Title: Rv2622 (Possible methyltransferase (Methylase)), Mycobacterium tuberculosis

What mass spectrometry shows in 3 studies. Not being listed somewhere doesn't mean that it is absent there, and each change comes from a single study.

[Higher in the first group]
  Mycobacterium tuberculosis H37Rv cultured in Middlebrook 7H9 broth | DETA/NO (20 h) vs untreated | 4.4-fold (n=3)
  culture filtrate of Mycobacterium tuberculosis clinical isolate S169 cultures | acid stress pH 4.5 vs pH 6.5 | 2.3-fold (n=3)

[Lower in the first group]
  Mycobacterium tuberculosis H37Ra cells grown in 7H9 medium with OADC | corramycin (0.125x MIC, 5 d) vs DMSO | 2.2-fold (n=4)